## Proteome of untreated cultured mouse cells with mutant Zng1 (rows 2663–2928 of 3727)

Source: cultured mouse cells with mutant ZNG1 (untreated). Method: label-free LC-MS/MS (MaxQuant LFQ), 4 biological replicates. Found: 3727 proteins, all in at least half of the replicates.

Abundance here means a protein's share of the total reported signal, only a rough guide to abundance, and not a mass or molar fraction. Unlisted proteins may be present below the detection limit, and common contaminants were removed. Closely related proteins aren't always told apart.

  Mpi Mannose-6-phosphate isomerase [Q924M7] — 40 ppm
  Oxr1 Oxidation resistance protein 1 [Q4KMM3] — 40 ppm, seen in 3 of 4
  Ubr5 E3 ubiquitin-protein ligase UBR5 [Q80TP3] — 40 ppm
  Tti1 TELO2-interacting protein 1 homolog [Q91V83] — 40 ppm, seen in 3 of 4
  Ano6 Anoctamin-6 [Q6P9J9] — 40 ppm
  Kntc1 Kinetochore-associated protein 1 [Q8C3Y4] — 40 ppm
  Ube2a Ubiquitin-conjugating enzyme E2 A [Q9Z255] — 40 ppm
  Phc2 Polyhomeotic-like protein 2 [Q9QWH1] — 40 ppm
  Nemf Ribosome quality control complex subunit NEMF [Q8CCP0] — 40 ppm
  Napg Gamma-soluble NSF attachment protein [Q9CWZ7] — 40 ppm
  Aftph Aftiphilin [Q80WT5] — 40 ppm
  Abcb7 Iron-sulfur clusters transporter ABCB7, mitochondrial [Q61102] — 40 ppm
  Dnaaf10 Dynein axonemal assembly factor 10 [Q8BGF3] — 40 ppm
  Rbms1 RNA-binding motif, single-stranded-interacting protein 1 [Q91W59] — 40 ppm
  Lsm14a Protein LSM14 homolog A [Q8K2F8] — 40 ppm
  Plgrkt Plasminogen receptor (KT) [Q9D3P8] — 40 ppm
  Kif20a Kinesin-like protein KIF20A [P97329] — 40 ppm
  Cnot8 CCR4-NOT transcription complex subunit 8 [Q9D8X5] — 40 ppm, seen in 3 of 4
  Tbc1d10a TBC1 domain family member 10A [P58802] — 40 ppm
  Tmem87a Transmembrane protein 87A [Q8BXN9] — 40 ppm, seen in 3 of 4
  Ankrd28 Serine/threonine-protein phosphatase 6 regulatory ankyrin repeat subunit A [Q505D1] — 40 ppm
  Wdr3 WD repeat-containing protein 3 [Q8BHB4] — 40 ppm
  Opa1 Dynamin-like GTPase OPA1, mitochondrial [P58281] — 40 ppm
  Eps8l1 Epidermal growth factor receptor kinase substrate 8-like protein 1 [Q8R5F8] — 39 ppm
  Cbx5 Chromobox protein homolog 5 [Q61686] — 39 ppm
  Mrpl50 Large ribosomal subunit protein mL50 [Q8VDT9] — 39 ppm, seen in 3 of 4
  Cnp 2',3'-cyclic-nucleotide 3'-phosphodiesterase [P16330] — 39 ppm
  Nfs1 Cysteine desulfurase [Q9Z1J3] — 39 ppm
  Prpf38b Pre-mRNA-splicing factor 38B [Q80SY5] — 39 ppm
  Dimt1 Dimethyladenosine transferase [Q9D0D4] — 39 ppm
  Ergic2 Endoplasmic reticulum-Golgi intermediate compartment protein 2 [Q9CR89] — 39 ppm, seen in 3 of 4
  Preb Guanine nucleotide-exchange factor SEC12 [Q9WUQ2] — 39 ppm
  Arfgef2 Brefeldin A-inhibited guanine nucleotide-exchange protein 2 [A2A5R2] — 39 ppm
  Suz12 Polycomb protein Suz12 [Q80U70] — 39 ppm
  Safb2 Scaffold attachment factor B2 [Q80YR5] — 39 ppm
  Zc3h4 Zinc finger CCCH domain-containing protein 4 [Q6ZPZ3] — 39 ppm
  Ufl1 E3 UFM1-protein ligase 1 [Q8CCJ3] — 39 ppm
  Thoc5 THO complex subunit 5 homolog [Q8BKT7] — 39 ppm
  Fads1 Acyl-CoA (8-3)-desaturase [Q920L1] — 39 ppm
  Dnajb12 DnaJ homolog subfamily B member 12 [Q9QYI4] — 39 ppm
  Chd3 Chromodomain helicase DNA binding protein 3 [B1AR17] — 39 ppm, seen in 3 of 4
  Inpp1 Inositol polyphosphate 1-phosphatase [P49442] — 39 ppm
  Ttk Dual specificity protein kinase TTK [P35761] — 39 ppm
  Uqcc2 Ubiquinol-cytochrome c reductase complex assembly factor 2 [Q9CQY6] — 39 ppm
  Swap70 Switch-associated protein 70 [Q6A028] — 39 ppm
  Cdk7 Cyclin-dependent kinase 7 [Q03147] — 39 ppm, seen in 3 of 4
  Mrps18a Large ribosomal subunit protein mL66 [Q99N85] — 39 ppm, seen in 3 of 4
  Mrps23 Small ribosomal subunit protein mS23 [Q8VE22] — 39 ppm
  Dip2b Disco-interacting protein 2 homolog B [Q3UH60] — 39 ppm
  Kdm2a Lysine-specific demethylase 2A [P59997] — 39 ppm
  Zwint Outer kinetochore KNL1 complex subunit ZWINT [Q9CQU5] — 39 ppm, seen in 3 of 4
  Abhd12 Lysophosphatidylserine lipase ABHD12 [Q99LR1] — 39 ppm
  Ric8a Chaperone Ric-8A [Q3TIR3] — 39 ppm
  Rwdd4 RWD domain-containing protein 4 [Q9CPR1] — 39 ppm
  Dnajc13 DnaJ heat shock protein family (Hsp40) member C13 [G3X922] — 39 ppm
  Ppa2 Inorganic pyrophosphatase 2, mitochondrial [Q91VM9] — 39 ppm
  Mia2 Melanoma inhibitory activity protein 2 [Q91ZV0] — 39 ppm
  Washc2 WASH complex subunit 2 [Q6PGL7] — 39 ppm
  Ints5 Integrator complex subunit 5 [Q8CHT3] — 39 ppm
  Efhd1 EF-hand domain-containing protein D1 [Q9D4J1] — 39 ppm
  Ncapg2 Condensin-2 complex subunit G2 [Q6DFV1] — 39 ppm
  Cert1 Ceramide transfer protein [Q9EQG9] — 38 ppm, seen in 3 of 4
  Scamp1 Secretory carrier-associated membrane protein 1 [Q8K021] — 38 ppm
  Gatad2a Transcriptional repressor p66 alpha [Q8CHY6] — 38 ppm
  Pclaf PCNA-associated factor [Q9CQX4] — 38 ppm
  Vps35l VPS35 endosomal protein-sorting factor-like [Q8BWQ6] — 38 ppm
  Nfxl1 Nuclear transcription factor, X-box binding-like 1 [E9Q8I7] — 38 ppm
  Rbm38/Rbm24 RNA-binding protein 38 [Q62176] — 38 ppm
  Slc16a3 Monocarboxylate transporter 4 [P57787] — 38 ppm, seen in 3 of 4
  Ddx49 Probable ATP-dependent RNA helicase DDX49 [Q4FZF3] — 38 ppm
  Hspbap1 HSPB1-associated protein 1 [Q8BK58] — 38 ppm
  Eif4g3 Eukaryotic translation initiation factor 4 gamma 3 [Q80XI3] — 38 ppm
  Pcyox1 Prenylcysteine oxidase 1 [Q9CQF9] — 38 ppm
  Fam177a1 Protein FAM177A1 [Q8BR63] — 38 ppm
  Aup1 Lipid droplet-regulating VLDL assembly factor AUP1 [P70295] — 38 ppm
  Sdf2 Stromal cell-derived factor 2 [Q9DCT5] — 38 ppm
  Tns3 Tensin-3 [Q5SSZ5] — 38 ppm, seen in 3 of 4
  Triobp TRIO and F-actin-binding protein [Q99KW3] — 38 ppm
  Tmed1 Transmembrane emp24 domain-containing protein 1 [Q3V009] — 38 ppm
  Mrrf Ribosome-recycling factor, mitochondrial [Q9D6S7] — 38 ppm, seen in 3 of 4
  Prkra Interferon-inducible double-stranded RNA-dependent protein kinase activator A [Q9WTX2] — 38 ppm
  Plekhg3 Pleckstrin homology domain-containing family G member 3 [Q4VAC9] — 38 ppm
  Mrps31 Small ribosomal subunit protein mS31 [Q61733] — 38 ppm
  Pnkp Bifunctional polynucleotide phosphatase/kinase [Q9JLV6] — 38 ppm
  Tbl2 Transducin beta-like protein 2 [Q9R099] — 38 ppm
  Acbd3 Golgi resident protein GCP60 [Q8BMP6] — 38 ppm
  Oasl1 2'-5'-oligoadenylate synthase-like protein 1 [Q8VI94] — 38 ppm
  Tmem109 Voltage-gated monoatomic cation channel TMEM109 [Q3UBX0] — 38 ppm
  Spats2 Spermatogenesis-associated serine-rich protein 2 [Q8K1N4] — 38 ppm
  Srsf9 Serine/arginine-rich splicing factor 9 [Q9D0B0] — 38 ppm
  Grn Progranulin [P28798] — 38 ppm
  Swi5 DNA repair protein SWI5 homolog [Q8K3D3] — 38 ppm, seen in 3 of 4
  Mapkapk2 MAP kinase-activated protein kinase 2 [P49138] — 38 ppm, seen in 3 of 4
  Pkp2 Plakophilin-2 [Q9CQ73] — 38 ppm
  Bag3 BAG family molecular chaperone regulator 3 [Q9JLV1] — 38 ppm
  Ppp6r1 Serine/threonine-protein phosphatase 6 regulatory subunit 1 [Q7TSI3] — 38 ppm
  Slco2a1 Solute carrier organic anion transporter family member 2A1 [Q9EPT5] — 38 ppm
  Rbm28 RNA-binding protein 28 [Q8CGC6] — 38 ppm
  Ppwd1 Peptidylprolyl isomerase domain and WD repeat-containing protein 1 [Q8CEC6] — 38 ppm
  Pigk GPI-anchor transamidase [Q9CXY9] — 37 ppm
  Cyp20a1 Cytochrome P450 20A1 [Q8BKE6] — 37 ppm
  Ghitm Growth hormone-inducible transmembrane protein [Q91VC9] — 37 ppm
  Tprn Taperin [A2AI08] — 37 ppm
  Naf1 H/ACA ribonucleoprotein complex non-core subunit NAF1 [Q3UMQ8] — 37 ppm
  Mrps2 Small ribosomal subunit protein uS2m [Q924T2] — 37 ppm
  Vps26c Vacuolar protein sorting-associated protein 26C [O35075] — 37 ppm
  Oga Protein O-GlcNAcase [Q9EQQ9] — 37 ppm
  Cdc42ep4 Cdc42 effector protein 4 [Q9JM96] — 37 ppm
  Mrpl44 Large ribosomal subunit protein mL44 [Q9CY73] — 37 ppm
  Lrrfip2 Leucine-rich repeat flightless-interacting protein 2 [Q91WK0] — 37 ppm
  Sars2 Serine--tRNA ligase, mitochondrial [Q9JJL8] — 37 ppm
  Ppcs Phosphopantothenate--cysteine ligase [Q8VDG5] — 37 ppm
  Xrcc5 X-ray repair cross-complementing protein 5 [P27641] — 37 ppm
  Glmn Glomulin [Q8BZM1] — 37 ppm
  Bud23 18S rRNA (guanine-N(7))-methyltransferase [Q9CY21] — 37 ppm
  Pfkm ATP-dependent 6-phosphofructokinase, muscle type [P47857] — 37 ppm
  Armc6 Armadillo repeat-containing protein 6 [Q8BNU0] — 37 ppm
  Tmem41b Transmembrane protein 41B [Q8K1A5] — 37 ppm
  Isoc1 Isochorismatase domain-containing protein 1 [Q91V64] — 37 ppm
  Septin8 Septin-8 [Q8CHH9] — 37 ppm
  Apoo MICOS complex subunit Mic26 [Q9DCZ4] — 37 ppm
  Mtx2 Metaxin-2 [O88441] — 37 ppm, seen in 3 of 4
  Galk2 N-acetylgalactosamine kinase [Q68FH4] — 37 ppm
  Slc44a2 Choline transporter-like protein 2 [Q8BY89] — 37 ppm
  Sirt2 NAD-dependent protein deacetylase sirtuin-2 [Q8VDQ8] — 37 ppm
  Dab2 Disabled homolog 2 [P98078] — 37 ppm
  Csk Tyrosine-protein kinase CSK [P41241] — 37 ppm
  Dcxr L-xylulose reductase [Q91X52] — 37 ppm
  Skic3 Superkiller complex protein 3 [F8VPK0] — 37 ppm
  Diaph3 Protein diaphanous homolog 3 [Q9Z207] — 37 ppm
  Igf2r Cation-independent mannose-6-phosphate receptor [Q07113] — 37 ppm
  Wdr45b WD repeat domain phosphoinositide-interacting protein 3 [Q9CR39] — 37 ppm
  Thoc1 THO complex subunit 1 [Q8R3N6] — 37 ppm
  Wrnip1 ATPase WRNIP1 [Q91XU0] — 37 ppm
  Scd1 Acyl-CoA desaturase 1 [P13516] — 37 ppm, seen in 3 of 4
  Pex19 Peroxisomal biogenesis factor 19 [Q8VCI5] — 36 ppm
  Mvk Mevalonate kinase [Q9R008] — 36 ppm
  Gprc5c G-protein coupled receptor family C group 5 member C [Q8K3J9] — 36 ppm
  Cnot2 CCR4-NOT transcription complex subunit 2 [Q8C5L3] — 36 ppm
  Slc7a6 Y+L amino acid transporter 2 [Q8BGK6] — 36 ppm
  B4galnt1 Beta-1,4 N-acetylgalactosaminyltransferase 1 [Q09200] — 36 ppm, seen in 2 of 4
  Sltm SAFB-like transcription modulator [Q8CH25] — 36 ppm
  Med27 Mediator of RNA polymerase II transcription subunit 27 [Q9DB40] — 36 ppm, seen in 3 of 4
  Washc4 WASH complex subunit 4 [Q3UMB9] — 36 ppm
  Afg3l2 Mitochondrial inner membrane m-AAA protease component AFG3L2 [Q8JZQ2] — 36 ppm
  Pon2 Serum paraoxonase/arylesterase 2 [Q62086] — 36 ppm
  Pola2 DNA polymerase alpha subunit B [P33611] — 36 ppm
  Cmtr1 Cap-specific mRNA (nucleoside-2'-O-)-methyltransferase 1 [Q9DBC3] — 36 ppm
  H2-K1 H-2 class I histocompatibility antigen, K-B alpha chain [P01901] — 36 ppm, seen in 3 of 4
  Cdkn2aip CDKN2A-interacting protein [Q8BI72] — 36 ppm, seen in 3 of 4
  Fto Alpha-ketoglutarate-dependent dioxygenase FTO [Q8BGW1] — 36 ppm
  Nxt1 NTF2-related export protein 1 [Q9QZV9] — 36 ppm, seen in 3 of 4
  Dhps Deoxyhypusine synthase [Q3TXU5] — 36 ppm
  Cpsf7 Cleavage and polyadenylation specificity factor subunit 7 [Q8BTV2] — 36 ppm
  Ampd2 AMP deaminase 2 [Q9DBT5] — 36 ppm
  Ube2q1 Ubiquitin-conjugating enzyme E2 Q1 [Q7TSS2] — 36 ppm
  Marchf5 E3 ubiquitin-protein ligase MARCHF5 [Q3KNM2] — 36 ppm
  Mien1 Migration and invasion enhancer 1 [Q9CQ86] — 36 ppm
  Brd4 Bromodomain-containing protein 4 [Q9ESU6] — 36 ppm
  Rps6kb1 Ribosomal protein S6 kinase beta-1 [Q8BSK8] — 36 ppm
  Bst1 ADP-ribosyl cyclase/cyclic ADP-ribose hydrolase 2 [Q64277] — 36 ppm
  Ints14 Integrator complex subunit 14 [Q8R3P6] — 36 ppm
  Arhgef7 Rho guanine nucleotide exchange factor 7 [Q9ES28] — 36 ppm
  Ube2v2 Ubiquitin-conjugating enzyme E2 variant 2 [Q9D2M8] — 36 ppm
  Ezh2 Histone-lysine N-methyltransferase EZH2 [Q61188] — 35 ppm
  Cybc1 Cytochrome b-245 chaperone 1 [Q3TYS2] — 35 ppm, seen in 3 of 4
  Sbno1 Protein strawberry notch homolog 1 [Q689Z5] — 35 ppm
  Ube2h Ubiquitin-conjugating enzyme E2 H [P62257] — 35 ppm
  Ube3a Ubiquitin-protein ligase E3A [O08759] — 35 ppm
  Sap30bp SAP30-binding protein [Q02614] — 35 ppm
  Ccnk Cyclin-K [O88874] — 35 ppm, seen in 3 of 4
  Strbp Spermatid perinuclear RNA-binding protein [Q91WM1] — 35 ppm
  Clip1 CAP-Gly domain-containing linker protein 1 [Q922J3] — 35 ppm
  Jund Transcription factor JunD [P15066] — 35 ppm
  Nit1 Deaminated glutathione amidase [Q8VDK1] — 35 ppm
  Myo6 Unconventional myosin-VI [Q64331] — 35 ppm
  Ppfia1 Ppfia1 protein [B2RXW8] — 35 ppm
  Prkcd Protein kinase C delta type [P28867] — 35 ppm
  Syngr2 Synaptogyrin-2 [O55101] — 35 ppm
  Eed Polycomb protein EED [Q921E6] — 35 ppm
  Cirbp Cold-inducible RNA-binding protein [P60824] — 35 ppm
  Wipf2 WAS/WASL-interacting protein family member 2 [Q6PEV3] — 35 ppm
  Rraga/Rragb Ras-related GTP-binding protein A [Q80X95] — 35 ppm
  Apip Methylthioribulose-1-phosphate dehydratase [Q9WVQ5] — 35 ppm
  Dnajc21 DnaJ homolog subfamily C member 21 [E9Q8D0] — 35 ppm, seen in 3 of 4
  Cdh2 Cadherin-2 [P15116] — 35 ppm
  Fosl2 Fos-related antigen 2 [P47930] — 35 ppm
  Ptpn2 Tyrosine-protein phosphatase non-receptor type 2 [Q06180] — 35 ppm
  Mrpl28 Large ribosomal subunit protein bL28m [Q9D1B9] — 35 ppm
  Ccdc86 Coiled-coil domain-containing protein 86 [Q9JJ89] — 35 ppm
  Epb41 Protein 4.1 [P48193] — 35 ppm
  Renbp N-acylglucosamine 2-epimerase [P82343] — 34 ppm, seen in 3 of 4
  Mrps24 Small ribosomal subunit protein uS3m [Q9CQV5] — 34 ppm
  Ptpn6 Tyrosine-protein phosphatase non-receptor type 6 [P29351] — 34 ppm
  Ndufa2 NADH dehydrogenase [ubiquinone] 1 alpha subcomplex subunit 2 [Q9CQ75] — 34 ppm
  Rrp8 Ribosomal RNA-processing protein 8 [Q9DB85] — 34 ppm
  Patl1 Protein PAT1 homolog 1 [Q3TC46] — 34 ppm, seen in 3 of 4
  Trappc8 Trafficking protein particle complex 8 [A0A286YCX6] — 34 ppm, seen in 3 of 4
  Maff Transcription factor MafF [O54791] — 34 ppm
  Haus5 HAUS augmin-like complex subunit 5 [Q9D786] — 34 ppm
  Praf2 PRA1 family protein 2 [Q9JIG8] — 34 ppm, seen in 3 of 4
  Lsg1 Large subunit GTPase 1 homolog [Q3UM18] — 34 ppm
  Eps15 Epidermal growth factor receptor substrate 15 [P42567] — 34 ppm
  Kri1 Protein KRI1 homolog [Q8VDQ9] — 34 ppm, seen in 3 of 4
  Gpkow G-patch domain and KOW motifs-containing protein [Q56A08] — 34 ppm
  Mettl26 Methyltransferase-like 26 [Q9DCS2] — 34 ppm, seen in 3 of 4
  Stx5 Syntaxin-5 [Q8K1E0] — 34 ppm
  Shc1 SHC-transforming protein 1 [P98083] — 34 ppm
  Tfam Transcription factor A, mitochondrial [P40630] — 34 ppm
  Pgpep1 Pyroglutamyl-peptidase 1 [Q9ESW8] — 34 ppm, seen in 3 of 4
  Ilvbl 2-hydroxyacyl-CoA lyase 2 [Q8BU33] — 34 ppm, seen in 3 of 4
  Vti1b Vesicle transport through interaction with t-SNAREs homolog 1B [O88384] — 34 ppm
  Usp24 Ubiquitin carboxyl-terminal hydrolase 24 [B1AY13] — 34 ppm
  Slc35a4 [A0A087WQH8] — 34 ppm, seen in 2 of 4
  Tubgcp2 Gamma-tubulin complex component 2 [Q921G8] — 34 ppm
  Ciao1 Probable cytosolic iron-sulfur protein assembly protein CIAO1 [Q99KN2] — 34 ppm
  Cwc27 Spliceosome-associated protein CWC27 homolog [Q3TKY6] — 34 ppm
  Tnfaip2 Tumor necrosis factor alpha-induced protein 2 [Q61333] — 34 ppm
  Ints12 Integrator complex subunit 12 [Q9D168] — 34 ppm
  Utp6 U3 small nucleolar RNA-associated protein 6 homolog [Q8VCY6] — 34 ppm
  Cstf3 Cleavage stimulation factor subunit 3 [Q99LI7] — 34 ppm
  Mrps15 Small ribosomal subunit protein uS15m [Q9DC71] — 34 ppm
  Prkaca cAMP-dependent protein kinase catalytic subunit alpha [P05132] — 34 ppm, seen in 3 of 4
  Bcar1 Breast cancer anti-estrogen resistance protein 1 [Q61140] — 34 ppm
  Ubxn7 UBX domain-containing protein 7 [Q6P5G6] — 34 ppm
  Rin1 Ras and Rab interactor 1 [Q921Q7] — 34 ppm, seen in 3 of 4
  Hmga2 High mobility group protein HMGI-C [P52927] — 34 ppm
  Plod2 Procollagen-lysine,2-oxoglutarate 5-dioxygenase 2 [Q9R0B9] — 34 ppm
  Ube2s Ubiquitin-conjugating enzyme E2 S [Q921J4] — 34 ppm
  Apobr Apolipoprotein B receptor [Q8VBT6] — 33 ppm
  Ca2 Carbonic anhydrase 2 [P00920] — 33 ppm
  Edc3 Enhancer of mRNA-decapping protein 3 [Q8K2D3] — 33 ppm
  Clasp2 CLIP-associating protein 2 [Q8BRT1] — 33 ppm
  Smarcad1 SWI/SNF-related matrix-associated actin-dependent regulator of chromatin subfamily A containing DEAD/H box 1 [Q04692] — 33 ppm
  Hook2 Protein Hook homolog 2 [Q7TMK6] — 33 ppm
  Ccdc93 Coiled-coil domain-containing protein 93 [Q7TQK5] — 33 ppm
  Stxbp3 Syntaxin-binding protein 3 [Q60770] — 33 ppm
  Morf4l2 Mortality factor 4-like protein 2 [Q9R0Q4] — 33 ppm
  Ppp3r1 Calcineurin subunit B type 1 [Q63810] — 33 ppm
  Itch E3 ubiquitin-protein ligase Itchy [Q8C863] — 33 ppm
  Nras GTPase NRas [P08556] — 33 ppm, seen in 3 of 4
  Faf1 FAS-associated factor 1 [P54731] — 33 ppm
  Cc2d1a Coiled-coil and C2 domain-containing protein 1A [Q8K1A6] — 33 ppm
  Ptpn14 Tyrosine-protein phosphatase non-receptor type 14 [Q62130] — 33 ppm
  Mdc1 Mediator of DNA damage checkpoint protein 1 [Q5PSV9] — 33 ppm
  Map3k20 Mitogen-activated protein kinase kinase kinase 20 [Q9ESL4] — 33 ppm
  Dhx29 ATP-dependent RNA helicase DHX29 [Q6PGC1] — 33 ppm
  Amacr Alpha-methylacyl-CoA racemase [O09174] — 33 ppm
  Polr2g DNA-directed RNA polymerase II subunit RPB7 [P62488] — 33 ppm
  Pold3 DNA polymerase delta subunit 3 [Q9EQ28] — 33 ppm
  Snx4 Sorting nexin-4 [Q91YJ2] — 33 ppm
  Mrps11 Small ribosomal subunit protein uS11m [Q9DCA2] — 33 ppm, seen in 3 of 4
  Ccdc25 Coiled-coil domain-containing protein 25 [Q78PG9] — 33 ppm
  Pwp2 Periodic tryptophan protein 2 homolog [Q8BU03] — 33 ppm
  Wapl Wings apart-like protein homolog [Q65Z40] — 33 ppm
  Ppip5k2 Inositol hexakisphosphate and diphosphoinositol-pentakisphosphate kinase 2 [Q6ZQB6] — 33 ppm
  Rabgap1 Rab GTPase-activating protein 1 [A2AWA9] — 33 ppm
  Rrp1b Ribosomal RNA processing protein 1 homolog B [Q91YK2] — 33 ppm
  Kif13b Kinesin-like protein [E9Q4K7] — 33 ppm
  Dpf2 Zinc finger protein ubi-d4 [Q61103] — 33 ppm
  Shroom2 Protein Shroom2 [A2ALU4] — 33 ppm
  Nelfe Negative elongation factor E [P19426] — 33 ppm
  Hibch 3-hydroxyisobutyryl-CoA hydrolase, mitochondrial [Q8QZS1] — 33 ppm
  Rnf126 E3 ubiquitin-protein ligase RNF126 [Q91YL2] — 33 ppm, seen in 2 of 4
  Plcb3 1-phosphatidylinositol 4,5-bisphosphate phosphodiesterase beta-3 [P51432] — 33 ppm
  Casp6 Caspase-6 [O08738] — 33 ppm, seen in 3 of 4